Title: Ptpn11 Tyrosine-protein phosphatase non-receptor type 11, Mus musculus [P35235] (entries 1 to 210 of 420)

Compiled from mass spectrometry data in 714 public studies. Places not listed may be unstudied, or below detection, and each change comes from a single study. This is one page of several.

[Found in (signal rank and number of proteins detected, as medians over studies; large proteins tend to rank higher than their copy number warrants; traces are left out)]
- cortical astrocytes — #360 of 6500 (1 study)
- lens fiber cells — #310 of 2300 (1 study)
- NSC-34 cells — #600 of 6300 (1 study)
- glomeruli — #780 of 9700 (1 study)
- right atrium — #620 of 5500 (2 studies, 510 to 720)
- podocytes — #620 of 5500 (2 studies, 240 to 1000)
- nucleus pulposus — #560 of 4300 (1 study)
- late 1-cell embryo — #630 of 5200 (2 studies, 620 to 630)
- spinal cord stem cell cultures — #610 of 4900 (1 study)
- late 2-cell embryo — #630 of 5200 (2 studies, 620 to 650)
- MII oocytes — #640 of 5200 (3 studies, 640 to 680)
- naive CD4+ T cells — #560 of 3800 (3 studies, 420 to 1600)
- E0771 cells — #710 of 6000 (1 study)
- left atrium — #680 of 5300 (2 studies, 650 to 720)
- embryo head — #820 of 7400 (1 study)
- thalamus — #700 of 5200 (2 studies, 420 to 990)
- heart infarct border zone — #540 of 2900 (1 study)
- prefrontal cortex — #750 of 5600 (4 studies, 530 to 1000)
- lung fibroblasts — #860 of 7100 (1 study)
- diaphragm — #800 of 6100 (1 study)
- lymph node T cells — #870 of 7000 (1 study)
- rectus femoris muscle — #540 of 2700 (1 study)
- cardiomyocytes — #660 of 3900 (2 studies, 440 to 880)
- pericytes — #760 of 5000 (1 study)
- quadriceps muscle — #600 of 3100 (3 studies, 580 to 1900)
- midbrain — #770 of 5100 (1 study)
- epididymal white adipose tissue — #760 of 4800 (5 studies, 630 to 980)
- B16-F10 cells — #950 of 7400 (1 study)
- spinal cord macrophages — #1000 of 8400 (1 study)
- dentate gyrus — #690 of 3800 (2 studies, 520 to 860)
- striatum — #830 of 5400 (8 studies, middle half 680 to 1100)
- MH22a cells — #900 of 6300 (1 study)
- circle of Willis — #730 of 4000 (1 study)
- lung tumor — #820 of 5000 (2 studies, 740 to 910)
- visceral adipose tissue — #940 of 6300 (2 studies, 850 to 1000)
- superior mesenteric artery — #580 of 2400 (1 study)
- thoracic aorta — #1100 of 7900 (1 study)
- anterior presomitic mesoderm — #1000 of 7500 (1 study)
- B16 cells — #910 of 5600 (1 study)
- ventral tegmental area — #700 of 3200 (1 study)
- cortico-hippocampal neurons — #770 of 3800 (1 study)
- LM3 cells — #940 of 5800 (1 study)
- CLU177 cells — #800 of 4100 (1 study)
- left ventricle — #860 of 4700 (6 studies, 490 to 1500)
- posterior presomitic mesoderm — #1100 of 7400 (1 study)
- right ventricle — #880 of 4800 (4 studies, 540 to 1600)
- subcutaneous adipose tissue — #1000 of 6200 (2 studies, 990 to 1000)
- hypothalamus — #820 of 3900 (9 studies, middle half 640 to 1100)
- neocortex — #940 of 5100 (1 study)
- mini-oocytes — #1000 of 6000 (1 study)
- primary myoblasts — #940 of 5000 (2 studies, 490 to 1400)
- bone marrow inflammatory monocytes — #1100 of 6700 (1 study)
- cardiac outflow tract — #1000 of 6200 (1 study)
- somites — #1200 of 7500 (1 study)
- sciatic nerve — #1000 of 5500 (6 studies, 770 to 1600)
- N9 microglia — #1100 of 6300 (1 study)
- germinal vesicle oocytes — #840 of 3800 (2 studies, 760 to 930)
- mammary xenograft tumor (Homo sapiens with Mus musculus) — #1300 of 8100 (1 study)
- adipose tissue — #1100 of 6500 (1 study)
- spleen — #1200 of 6600 (11 studies, middle half 960 to 1800)
- frontal cortex — #1000 of 5400 (2 studies, 680 to 1400)
- Th17 cells — #1100 of 6000 (1 study)
- aorta — #910 of 4000 (4 studies, 540 to 1300)
- kidney glomerulus — #1400 of 8800 (1 study)
- heart left ventricle — #780 of 2900 (7 studies, 410 to 980)
- pancreatic cancer cells — #1200 of 7100 (1 study)
- heart — #880 of 3600 (33 studies, middle half 580 to 1000)
- morula — #830 of 3300 (3 studies, 730 to 860)
- brain — #1000 of 5000 (43 studies, middle half 790 to 1300)
- reprogrammed hepatocytes — #910 of 3800 (1 study)
- activated CD4+ T cells — #1000 of 4600 (2 studies, 790 to 1200)
- Hepa 1-6 cells — #1300 of 7800 (1 study)
- embryo — #1100 of 5400 (2 studies, 600 to 1600)
- femur — #1200 of 6200 (1 study)
- 4-cell embryo — #630 of 1700 (4 studies, 620 to 840)
- liver sinusoidal endothelial cells — #1200 of 6500 (1 study)
- oocytes — #700 of 2000 (7 studies, 570 to 1600)
- neural retina — #1200 of 6200 (2 studies, 1000 to 1400)
- corpus callosum — #1100 of 5100 (2 studies, 810 to 1400)
- 8-cell embryo — #670 of 1900 (4 studies, 630 to 880)
- subcutaneous white adipose tissue — #1200 of 6100 (3 studies, 1100 to 1500)
- blood progenitor cells — #1400 of 8300 (1 study)
- cortical neurons (Mus musculus with West Nile virus) — #1100 of 4800 (1 study)
- fibroblasts — #1200 of 6400 (2 studies, 1100 to 1400)
- cortex — #910 of 3400 (4 studies, 660 to 1400)
- cortical cultures — #1000 of 4200 (1 study)
- pancreatic islets — #1200 of 5700 (6 studies, 890 to 1700)
- AML cells — #1200 of 5600 (1 study)
- CD4+ T cells — #1300 of 6600 (8 studies, middle half 860 to 2200)
- cerebral cortex — #1100 of 4500 (15 studies, middle half 700 to 1100)
- hippocampus — #1000 of 4200 (41 studies, middle half 930 to 1200)
- gonadal adipose tissue — #1300 of 6400 (1 study)
- cultured hippocampal neurons — #1100 of 4400 (1 study)
- forebrain — #1100 of 4700 (2 studies, 960 to 1300)
- retina — #1100 of 4400 (13 studies, middle half 920 to 1400)
- lung neutrophils — #1000 of 4000 (2 studies, 920 to 1100)
- MutuDC cells — #1300 of 6400 (1 study)
- spinal cord neural stem cells — #1200 of 5400 (1 study)
- cerebellum — #1000 of 3600 (11 studies, middle half 820 to 1300)
- cortical cultures (Mus musculus with Human alphaherpesvirus 1) — #1100 of 4100 (1 study)
- neuroblastoma tumor — #1500 of 8200 (2 studies, 1100 to 2000)
- lens — #930 of 3100 (2 studies, 920 to 940)
- retinal progenitor cells — #1200 of 4700 (1 study)
- small cell lung cancer cells — #1300 of 5700 (1 study)
- peripheral nerve — #920 of 2900 (1 study)
- pelvis — #1300 of 6100 (1 study)
- T cells — #1300 of 6100 (3 studies, 610 to 2400)
- lung — #1300 of 5700 (17 studies, middle half 700 to 1700)
- full-grown oocytes — #970 of 3200 (2 studies, 950 to 990)
- colon (Mus musculus with Citrobacter rodentium) — #1200 of 4700 (1 study)
- calvarial osteoblasts — #1200 of 4800 (1 study)
- forearm bone — #1400 of 6400 (1 study)
- cortical projection neurons — #650 of 1400 (1 study)
- LLC cells — #1300 of 5500 (1 study)
- muscle — #1000 of 3500 (2 studies, 930 to 1100)
- large intestine — #1500 of 7300 (1 study)
- MEF cells — #1200 of 5100 (1 study)
- Ba/F3 cells — #1200 of 4900 (3 studies, 1200 to 1900)
- 2-cell embryo — #750 of 1800 (2 studies, 660 to 850)
- pancreatic epithelial cells — #1300 of 5400 (1 study)
- ovary — #1500 of 6900 (2 studies, 1200 to 1700)
- calvaria — #1200 of 4600 (1 study)
- activated splenocytes — #1300 of 5000 (1 study)
- NCU10K cells — #1100 of 3600 (1 study)
- oocytes and preimplantation embryos — #900 of 2600 (1 study)
- MIN6 cells — #1300 of 5600 (2 studies, 1200 to 1400)
- iKras PDAC cells — #1300 of 5100 (1 study)
- lineage-negative bone marrow cells — #1100 of 4000 (1 study)
- activated B cells — #1600 of 7800 (2 studies, 1500 to 1700)
- 1-cell embryo — #810 of 2000 (2 studies, 750 to 870)
- embryonic cerebral cortex — #1400 of 6200 (2 studies)
- microglia — #1400 of 6100 (8 studies, middle half 1200 to 1900)
- olfactory bulb — #1100 of 3600 (3 studies, 720 to 1400)
- cortical neurons — #1300 of 5200 (8 studies, middle half 1200 to 1400)
- B cells — #1400 of 6000 (3 studies, 1000 to 1500)
- preMegE bone marrow progenitors — #1200 of 4200 (1 study)
- soleus muscle — #1200 of 4200 (7 studies, 500 to 1800)
- spermatogonia — #1500 of 5900 (2 studies, 1400 to 1500)
- inhibitory forebrain neurons — #1200 of 3800 (1 study)
- tenocytes — #1500 of 6200 (1 study)
- mIMCD-3 cells — #1400 of 5100 (2 studies, 1100 to 1600)
- GT1-7 cells — #1200 of 3700 (1 study)
- brainstem — #1400 of 5000 (2 studies, 1200 to 1500)
- spinal cord — #1100 of 3300 (5 studies, 780 to 1700)
- Th2 cells — #1600 of 7200 (2 studies, 1500 to 1800)
- mesangial cells — #1200 of 3500 (1 study)
- dorsal root ganglion — #1700 of 7900 (3 studies, 1700 to 2500)
- MPC3 cells — #990 of 2500 (1 study)
- thymus — #1800 of 7800 (3 studies, 980 to 2100)
- natural killer cells — #1400 of 4600 (2 studies, 1200 to 1500)
- peritoneal mast cells — #1400 of 4700 (1 study)
- neural progenitor cells — #980 of 2400 (3 studies, 680 to 2000)
- metaphase II oocytes — #820 of 1600 (1 study)
- kidney medullary cells — #1300 of 4200 (1 study)
- forebrain excitatory neurons — #1400 of 4700 (1 study)
- synovial fluid cells — #1100 of 3100 (1 study)
- C2C12 cells — #1600 of 6100 (2 studies, 1400 to 1800)
- primary neurons — #2000 of 9200 (1 study)
- spleen B cells — #1600 of 5900 (2 studies, 1400 to 1700)
- preosteoclasts — #1500 of 5600 (1 study)
- head — #1600 of 5800 (1 study)
- NIH-3T3 cells — #1400 of 4900 (7 studies, 1100 to 2000)
- bone marrow neutrophils — #1300 of 4000 (3 studies, 970 to 1600)
- skin fibroblasts — #1500 of 5400 (1 study)
- embryonic fibroblasts — #1500 of 5000 (25 studies, middle half 1000 to 1700)
- brain endothelial cells — #1400 of 4300 (5 studies, 1200 to 1700)
- gastric epithelial cells — #1400 of 4400 (1 study)
- extensor digitorum longus muscle — #1200 of 3400 (2 studies, 1000 to 1400)
- bEnd.3 cells — #1500 of 5300 (2 studies, 1200 to 1900)
- spermatocytes — #1800 of 7000 (1 study)
- small mesenteric artery — #690 of 1100 (1 study)
- skeletal muscle — #1300 of 3600 (13 studies, middle half 1000 to 1700)
- spleen T cells — #1200 of 3300 (1 study)
- Neuro-2a cells — #1600 of 5200 (2 studies, 1200 to 1900)
- testis — #1700 of 6600 (6 studies, 1400 to 2900)
- bone marrow — #1400 of 4400 (4 studies, 1100 to 2300)
- astrocytes — #1800 of 6800 (2 studies, 980 to 2600)
- tear fluid — #710 of 1100 (1 study)
- cortical thymic epithelial cells — #1200 of 2900 (1 study)
- bone marrow monocytes — #1400 of 4100 (1 study)
- hippocampal neurons — #1900 of 7300 (2 studies, 1400 to 2400)
- naive CD8+ T cells — #1500 of 4700 (2 studies, 1400 to 1600)
- blastocyst — #1500 of 4400 (3 studies, 1400 to 1600)
- blood myeloid cells — #1700 of 6000 (1 study)
- C2C12 myotubes — #1300 of 3700 (4 studies, 1100 to 2900)
- brown adipose tissue — #1500 of 4300 (11 studies, middle half 1000 to 1700)
- preCFU-E bone marrow progenitors — #1500 of 4400 (1 study)
- hepatocytes — #2000 of 7600 (3 studies, 1700 to 4700)
- immortalized macrophages — #1600 of 4900 (1 study)
- cultured microglia — #1900 of 7000 (1 study)
- aortic arch — #1000 of 1900 (2 studies, 740 to 1300)
- peritoneal exudate cells — #1600 of 4700 (1 study)
- blood basophils — #1400 of 3700 (1 study)
- gonadal white adipocytes — #2100 of 7600 (1 study)
- gastrocnemius muscle — #1300 of 3100 (6 studies, 700 to 2000)
- nucleus accumbens — #1000 of 1900 (3 studies, 820 to 1100)
- cancer-associated fibroblasts — #1800 of 5500 (1 study)
- mixed forebrain culture — #1400 of 3300 (1 study)
- cecum — #1600 of 4200 (1 study)
- IMG microglial cells — #2100 of 7700 (2 studies, 1800 to 2400)
- glomerulus — #1600 of 4200 (5 studies, 900 to 2600)
- jejunum — #2000 of 6700 (2 studies, 1900 to 2100)
- stomach — #2100 of 7700 (3 studies, 1600 to 2200)
- reticulocytes — #1100 of 2000 (1 study)
- mammary tumor cells — #1300 of 2700 (1 study)
- cardiac endothelial cells — #1100 of 2100 (1 study)
- alveolar type 2 cells — #1500 of 3700 (1 study)
- leukemia stem cells — #1900 of 6100 (2 studies, 1400 to 2400)
- muscle-tendon junction — #1400 of 3400 (1 study)
- ML-1 cells — #2100 of 7000 (1 study)